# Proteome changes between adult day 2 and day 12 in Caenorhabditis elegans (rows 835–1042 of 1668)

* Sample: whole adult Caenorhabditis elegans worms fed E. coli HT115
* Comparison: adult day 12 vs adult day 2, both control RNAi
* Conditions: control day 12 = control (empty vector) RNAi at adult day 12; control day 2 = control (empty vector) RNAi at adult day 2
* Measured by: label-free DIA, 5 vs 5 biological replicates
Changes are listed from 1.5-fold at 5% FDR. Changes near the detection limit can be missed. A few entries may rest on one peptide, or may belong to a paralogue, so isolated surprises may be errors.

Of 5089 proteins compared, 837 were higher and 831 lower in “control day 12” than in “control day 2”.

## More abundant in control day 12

| gene name | protein | factor | replicates agreeing |
| --- | --- | --- | --- |
| hpl-1 | Chromobox protein homolog hpl-1 | 2.2-fold | 5/5 |
| ttr-41 | TransThyretin-Related family domain | 2.2-fold | 5/5 |
| swd-2.2 | Set1 WD40 repeat protein homolog | 2.2-fold | 4/5 |
| CELE_K01F9.2 | Uncharacterized protein | 2.2-fold | 5/5 |
| CELE_D1086.11 | DUF19 domain-containing protein | 2.2-fold | 5/5 |
| CELE_W04B5.3 | Galectin | 2.2-fold | 5/5 |
| CELE_Y43F8B.1 | Prion-like-(Q/N-rich)-domain-bearing protein | 2.2-fold | 5/5 |
| CELE_ZK742.4 | NADH:flavin oxidoreductase/NADH oxidase N-terminal domain-containing protein | 2.2-fold | 5/5 |
| F09G2.8 | Probable phospholipase D F09G2.8 | 2.2-fold | 5/5 |
| his-40 | Histone H3 | 2.1-fold | 5/5 |
| CELE_F19F10.3 | DUF4440 domain-containing protein | 2.1-fold | 5/5 |
| npa-1 | Nematode Polyprotein Allergen related | 2.1-fold | 5/5 |
| chdp-1 | Calponin homology domain-containing protein | 2.1-fold | 5/5 |
| CELE_T19D12.4 | VWFA domain-containing protein | 2.1-fold | 5/5 |
| CELE_K06G5.1 | VWFA domain-containing protein | 2.1-fold | 5/5 |
| sma-1 | Spectrin beta chain | 2.1-fold | 5/5 |
| lgc-32 | Ligand-Gated ion Channel | 2.1-fold | 5/5 |
| aqp-1 | AQuaPorin or aquaglyceroporin related | 2.1-fold | 5/5 |
| C35A5.6 | Uncharacterized protein C35A5.6 | 2.1-fold | 5/5 |
| noah-2 | NOmpA Homolog (Drosophila nompA: no mechanoreceptor potential A) | 2.1-fold | 5/5 |
| mbd-2 | Methyl-CpG BinDing protein | 2.1-fold | 5/5 |
| gbh-1 | Probable gamma-butyrobetaine dioxygenase | 2.1-fold | 5/5 |
| ttr-53 | TransThyretin-Related family domain | 2.1-fold | 4/4 |
| hmg-11 | HMG | 2.1-fold | 5/5 |
| CELE_ZC376.3 | Carboxylesterase type B domain-containing protein | 2.1-fold | 5/5 |
| CELE_H06I04.6 | CX domain-containing protein | 2.1-fold | 5/5 |
| arrd-25 | ARRestin Domain protein | 2.1-fold | 5/5 |
| fld-1 | TLC domain-containing protein fld-1 | 2.1-fold | 5/5 |
| htz-1 | Histone H2A.V | 2.1-fold | 5/5 |
| CELE_T24B8.4 | WH2 domain-containing protein | 2.1-fold | 3/3 |
| dnc-6 | Dynactin subunit 6 | 2.1-fold | 5/5 |
| lea-1 | Plant Late Embryo Abundant (LEA) related | 2.1-fold | 5/5 |
| lec-2 | 32 kDa GBP | 2.1-fold | 5/5 |
| dct-17 | DAF-16/FOXO Controlled, germline Tumor affecting | 2.1-fold | 5/5 |
| C04C11.1 | SCP domain-containing protein | 2.1-fold | 5/5 |
| CELE_F31D4.2 | Sugar phosphate phosphatase | 2.1-fold | 5/5 |
| tbh-1 | Tyramine beta-hydroxylase | 2.1-fold | 5/5 |
| CELE_Y57G11C.40 | DUF19 domain-containing protein | 2.1-fold | 5/5 |
| CELE_F40F8.5 | Expressed conserved protein | 2.1-fold | 5/5 |
| lin-40 | DIOX_N domain-containing protein | 2.1-fold | 5/5 |
| cpr-1 | Gut-specific cysteine proteinase | 2.1-fold | 5/5 |
| pdk-1 | 3-phosphoinositide-dependent protein kinase 1 | 2.1-fold | 5/5 |
| CELE_F21C10.10 | 3-hydroxyacyl-CoA dehydrogenase NAD binding domain-containing protein | 2.1-fold | 5/5 |
| ifb-1 | Intermediate filament protein ifb-1 | 2.1-fold | 5/5 |
| CELE_K12C11.1 | Xaa-Pro dipeptidase | 2.1-fold | 5/5 |
| rfc-4 | Replication factor C subunit 4 | 2.1-fold | 5/5 |
| CELE_Y46D2A.2 | CUB_2 domain-containing protein | 2.1-fold | 5/5 |
| hmp-1 | Alpha-catenin-like protein hmp-1 | 2.1-fold | 5/5 |
| rbg-3 | RaB GAP related | 2-fold | 5/5 |
| capg-1 | Condensin complex subunit capg-1 | 2-fold | 5/5 |
| mec-5 | MEC-5 | 2-fold | 5/5 |
| CELE_T04C12.11 | LITAF domain-containing protein | 2-fold | 5/5 |
| cpi-2 | Cystatin cpi-2 | 2-fold | 5/5 |
| him-4 | High Incidence of Males (Increased X chromosome loss) | 2-fold | 5/5 |
| CELE_T28D6.3 | Cystatin domain-containing protein | 2-fold | 5/5 |
| rfc-1 | RFC (DNA replication factor) family | 2-fold | 5/5 |
| zmp-4 | Zinc MetalloProtease | 2-fold | 5/5 |
| CELE_W06A7.2 | Uncharacterized protein | 2-fold | 5/5 |
| igdb-2 | Ig-like and fibronectin type-III domain-containing protein 2 | 2-fold | 5/5 |
| snet-1 | Protein snet-1 | 2-fold | 5/5 |
| cdr-7 | CaDmium Responsive | 2-fold | 4/4 |
| CELE_F25E2.2 | Abnormal cell migration protein 18-like fibronectin type I domain-containing protein | 2-fold | 5/5 |
| CELE_Y105E8A.1 | Glutaredoxin domain-containing protein | 2-fold | 5/5 |
| sip-1 | Stress-induced protein 1 | 2-fold | 5/5 |
| nex-1 | Annexin | 2-fold | 5/5 |
| CELE_Y49E10.21 | RAD50-interacting protein 1 | 2-fold | 5/5 |
| inx-15 | Innexin | 2-fold | 5/5 |
| swsn-2.2 | SWI/SNF chromatin-remodeling accessory subunit 2 | 2-fold | 5/5 |
| pgp-3 | Multidrug resistance protein pgp-3 | 2-fold | 5/5 |
| cpr-4 | Cathepsin B-like cysteine proteinase 4 | 2-fold | 5/5 |
| cpna-3 | CoPiNe domain protein, Atypical | 2-fold | 4/4 |
| CELE_Y55F3BR.6 | SHSP domain-containing protein | 2-fold | 5/5 |
| ttr-33 | Transthyretin-like protein 33 | 2-fold | 5/5 |
| ugt-25 | UDP-glucuronosyltransferase | 2-fold | 4/4 |
| egg-4/egg-5 | Inactive protein-tyrosine phosphatase egg-4 | 2-fold | 4/4 |
| ced-10 | Ras-related protein ced-10 | 2-fold | 5/5 |
| C43H6.3 | ANK_REP_REGION domain-containing protein | 2-fold | 5/5 |
| CELE_K08C7.6 | GLPGLI family protein | 2-fold | 4/4 |
| lipl-1 | Lipase lipl-1 | 2-fold | 5/5 |
| lec-4 | Galectin | 2-fold | 5/5 |
| zmp-3 | Matrix metalloproteinase-C | 2-fold | 5/5 |
| hcp-6 | Condensin-2 complex subunit hcp-6 | 2-fold | 5/5 |
| C25H3.11 | Uncharacterized protein | 2-fold | 5/5 |
| far-8 | Fatty Acid/Retinol binding protein | 2-fold | 5/5 |
| ced-7 | ABC transporter ced-7 | 2-fold | 5/5 |
| C07E3.3 | SH2 domain-containing protein | 2-fold | 5/5 |
| ppm-2 | Probable protein phosphatase 2C T23F11.1 | 2-fold | 5/5 |
| sup-17 | Disintegrin and metalloproteinase domain-containing protein 10 homolog | 2-fold | 5/5 |
| atx-3 | Ataxin-3 homolog | 2-fold | 5/5 |
| memo-1 | Protein memo-1 homolog | 2-fold | 5/5 |
| valv-1 | Cysteine-rich protein 1 | 2-fold | 5/5 |
| ppt-1 | Palmitoyl-protein thioesterase 1 | 2-fold | 5/5 |
| hmp-2 | Beta-catenin-like protein hmp-2 | 2-fold | 5/5 |
| rad-26 | Helicase ARIP4 | 1.9-fold | 3/3 |
| mlc-6 | Myosin Light Chain | 1.9-fold | 5/5 |
| try-1 | TRYpsin-like protease | 1.9-fold | 5/5 |
| C04F12.1 | Piwi domain-containing protein | 1.9-fold | 5/5 |
| ttr-47 | TransThyretin-Related family domain | 1.9-fold | 5/5 |
| mec-17 | Alpha-tubulin N-acetyltransferase 1 | 1.9-fold | 5/5 |
| acox-3 | Acyl-coenzyme A oxidase acox-3 | 1.9-fold | 5/5 |
| B0507.2 | BRO1 domain-containing protein BROX homolog | 1.9-fold | 5/5 |
| pamn-1 | Probable peptidyl-glycine alpha-amidating monooxygenase pamn-1 | 1.9-fold | 5/5 |
| CELE_Y71H2B.4 | Lipoprotein | 1.9-fold | 5/5 |
| CELE_M05B5.4 | PhosphoLipase A2 Group | 1.9-fold | 5/5 |

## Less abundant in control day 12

| gene | protein name | factor | replicates agreeing |
| --- | --- | --- | --- |
| mrpl-12 | Mitochondrial Ribosomal Protein, Large | 2-fold | 5/5 |
| pho-1 | Intestinal acid phosphatase | 2-fold | 5/5 |
| Y46E12BL.2 | Ribosomal RNA-processing protein 12-like conserved domain-containing protein | 2-fold | 5/5 |
| rpl-5 | Large ribosomal subunit protein uL18 | 2-fold | 5/5 |
| tald-1 | Transaldolase | 2-fold | 5/5 |
| rpl-13 | Large ribosomal subunit protein eL13 | 2-fold | 5/5 |
| ugt-12 | UDP-GlucuronosylTransferase | 2-fold | 5/5 |
| gst-42 | Probable maleylacetoacetate isomerase | 2-fold | 5/5 |
| F52B11.2 | Probable phosphomannomutase | 2-fold | 5/5 |
| mrpl-20 | Mitochondrial Ribosomal Protein, Large | 2-fold | 5/5 |
| rps-3 | Small ribosomal subunit protein uS3 | 2-fold | 5/5 |
| rps-3A | Small ribosomal subunit protein eS1 | 2-fold | 5/5 |
| rpl-12 | Large ribosomal subunit protein uL11 | 2-fold | 5/5 |
| rpl-13A | Large ribosomal subunit protein uL13 | 2-fold | 5/5 |
| rps-16 | Small ribosomal subunit protein uS9 | 2-fold | 5/5 |
| gsto-1 | Glutathione transferase omega-1 | 2-fold | 5/5 |
| rpl-35 | Large ribosomal subunit protein uL29 | 2-fold | 5/5 |
| rps-17 | Small ribosomal subunit protein eS17 | 1.9-fold | 5/5 |
| CELE_D1022.4 | Dienelactone hydrolase domain-containing protein | 1.9-fold | 5/5 |
| C27B7.5 | CCHC-type domain-containing protein | 1.9-fold | 4/4 |
| mut-14 | MUTator | 1.9-fold | 4/4 |
| rps-11 | Ribosomal Protein, Small subunit | 1.9-fold | 5/5 |
| rpl-36 | Large ribosomal subunit protein eL36 | 1.9-fold | 5/5 |
| Y54E10A.10 | Ribosome production factor 2 homolog | 1.9-fold | 5/5 |
| rpl-35A | Large ribosomal subunit protein eL33 | 1.9-fold | 5/5 |
| rps-0 | Small ribosomal subunit protein uS2 | 1.9-fold | 5/5 |
| nol-5 | NucleOLar protein | 1.9-fold | 5/5 |
| F44E2.8 | Uncharacterized protein F44E2.8 | 1.9-fold | 5/5 |
| rpl-32 | Ribosomal Protein, Large subunit | 1.9-fold | 5/5 |
| daf-22 | Non-specific lipid-transfer protein-like 2 | 1.9-fold | 5/5 |
| rpc-1 | DNA-directed RNA polymerase subunit | 1.9-fold | 5/5 |
| rpac-19 | Probable DNA-directed RNA polymerases I and III subunit RPAC2 | 1.9-fold | 5/5 |
| C26F1.3 | Uncharacterized protein C26F1.3 | 1.9-fold | 4/4 |
| mct-3 | MonoCarboxylate Transporter family | 1.9-fold | 5/5 |
| glb-1 | Globin-like protein | 1.9-fold | 5/5 |
| F55F8.3 | Periodic tryptophan protein 2 homolog | 1.9-fold | 5/5 |
| rpb-8 | Probable DNA-directed RNA polymerases I, II, and III subunit RPABC3 | 1.9-fold | 4/4 |
| CELE_K09H11.1 | Acyl-CoA dehydrogenase family member 11 | 1.9-fold | 5/5 |
| pah-1 | Phenylalanine-4-hydroxylase | 1.9-fold | 5/5 |
| aprt-1 | Adenine phosphoribosyltransferase | 1.9-fold | 5/5 |
| nstp-5 | Nucleotide Sugar TransPorter family | 1.9-fold | 5/5 |
| rpl-23A.2 | Large ribosomal subunit protein uL23B | 1.9-fold | 5/5 |
| nlt-1 | Non-specific lipid-transfer protein-like 1 | 1.9-fold | 5/5 |
| evl-20 | ADP-ribosylation factor-like protein 2 | 1.9-fold | 4/4 |
| C16C10.8 | Uncharacterized protein C16C10.8 | 1.9-fold | 5/5 |
| C55A6.7 | DeHydrogenases, Short chain | 1.9-fold | 5/5 |
| CELE_K05C4.5 | WD_REPEATS_REGION domain-containing protein | 1.9-fold | 5/5 |
| icd-2 | Nascent polypeptide-associated complex subunit alpha | 1.9-fold | 5/5 |
| sqd-1 | Homologous to Drosophila SQD (Squid) protein | 1.9-fold | 5/5 |
| rps-9 | Small ribosomal subunit protein uS4 | 1.9-fold | 5/5 |
| C03C11.1 | Collagen triple helix repeat protein | 1.9-fold | 5/5 |
| rpl-30 | Ribosomal Protein, Large subunit | 1.9-fold | 5/5 |
| CELE_F20D6.5 | CHK kinase-like domain-containing protein | 1.9-fold | 2/2 |
| nucl-1 | Nucleolin homolog 1 | 1.9-fold | 5/5 |
| car-1 | Protein LSM14 homolog car-1 | 1.9-fold | 5/5 |
| rps-6 | Small ribosomal subunit protein eS6 | 1.9-fold | 5/5 |
| pab-1 | Polyadenylate-binding protein | 1.9-fold | 5/5 |
| mspn-1 | Mitochondrial sorting homolog | 1.9-fold | 5/5 |
| rps-21 | Small ribosomal subunit protein eS21 | 1.9-fold | 5/5 |
| Y110A2AM.1 | Uncharacterized protein | 1.9-fold | 5/5 |
| ZC434.4 | Ribosomal RNA-processing protein 7 homolog | 1.9-fold | 4/4 |
| ddx-17 | DEAD boX helicase homolog | 1.9-fold | 5/5 |
| sec-61.G | Protein transport protein Sec61 subunit gamma | 1.9-fold | 5/5 |
| Y37E11AM.3 | Uncharacterized protein | 1.9-fold | 4/4 |
| CELE_Y55F3AR.1 | Cytochrome OXidase assembly protein | 1.9-fold | 4/4 |
| rpl-10a | Large ribosomal subunit protein uL1 | 1.9-fold | 5/5 |
| ima-3 | Importin subunit alpha-3 | 1.9-fold | 5/5 |
| prg-1 | Piwi-like protein | 1.9-fold | 5/5 |
| rps-15 | Small ribosomal subunit protein uS19 | 1.9-fold | 5/5 |
| rpl-8 | Large ribosomal subunit protein uL2 | 1.9-fold | 5/5 |
| CELE_F29C6.1 | TCTP domain-containing protein | 1.9-fold | 5/5 |
| syp-1 | Synaptonemal complex protein SYP-1 | 1.9-fold | 5/5 |
| abce-1 | ABC transporter, class E | 1.9-fold | 5/5 |
| rpia-1 | Probable-ribose 5-phosphate isomerase | 1.9-fold | 5/5 |
| tag-147 | BTB domain-containing protein | 1.9-fold | 5/5 |
| CELE_Y47G6A.21 | DeHydrogenases, Short chain | 1.9-fold | 5/5 |
| ger-1 | GDP-L-fucose synthase | 1.9-fold | 5/5 |
| pmp-1 | Peroxisomal Membrane Protein related | 1.9-fold | 5/5 |
| CELE_R13A5.10 | CMP/dCMP-type deaminase domain-containing protein | 1.9-fold | 2/2 |
| CELE_F32A5.8 | DeHydrogenases, Short chain | 1.9-fold | 5/5 |
| C34B2.5 | TPR_REGION domain-containing protein | 1.9-fold | 5/5 |
| trap-4 | TRanslocon-Associated Protein | 1.9-fold | 5/5 |
| rpl-7 | Large ribosomal subunit protein uL30 | 1.9-fold | 5/5 |
| rpl-3 | Large ribosomal subunit protein uL3 | 1.9-fold | 5/5 |
| mrps-18C | Large ribosomal subunit protein uL3m | 1.9-fold | 5/5 |
| rps-25 | Small ribosomal subunit protein eS25 | 1.9-fold | 5/5 |
| CELE_Y45F10D.7 | WD_REPEATS_REGION domain-containing protein | 1.9-fold | 5/5 |
| CELE_Y17G7B.12 | RNA exonuclease 4 | 1.9-fold | 4/4 |
| pps-1 | Bifunctional 3'-phosphoadenosine 5'-phosphosulfate synthase pps-1 | 1.9-fold | 5/5 |
| CELE_W10G11.19 | DUF4105 domain-containing protein | 1.9-fold | 5/5 |
| CELE_F33A8.4 | CTCHY-type domain-containing protein | 1.8-fold | 5/5 |
| CELE_T21H3.1 | Fungal lipase-type domain-containing protein | 1.8-fold | 5/5 |
| mrpl-21 | Mitochondrial Ribosomal Protein, Large | 1.8-fold | 5/5 |
| mct-4 | MonoCarboxylate Transporter family | 1.8-fold | 5/5 |
| CELE_Y51H7C.7 | Nuclear nucleic acid-binding protein C1D | 1.8-fold | 5/5 |
| gna-2 | Glucosamine phosphate N-Acetyl transferase | 1.8-fold | 5/5 |
| CELE_F17A9.5 | NADH:flavin oxidoreductase/NADH oxidase N-terminal domain-containing protein | 1.8-fold | 5/5 |
| dnj-12 | DNaJ domain (Prokaryotic heat shock protein) | 1.8-fold | 5/5 |
| rps-24 | Ribosomal Protein, Small subunit | 1.8-fold | 5/5 |
| CELE_Y38F2AR.9 | Protein transport protein Sec61 subunit beta | 1.8-fold | 5/5 |
| cbl-1 | Cystathionine Beta Lyase | 1.8-fold | 5/5 |
| Y43F8C.13 | Nucleoside hydrolase | 1.8-fold | 5/5 |
| mrp-1 | ABC-type glutathione-S-conjugate transporter | 1.8-fold | 5/5 |
| CELE_Y106G6H.1 | Saposin B-type domain-containing protein | 1.8-fold | 5/5 |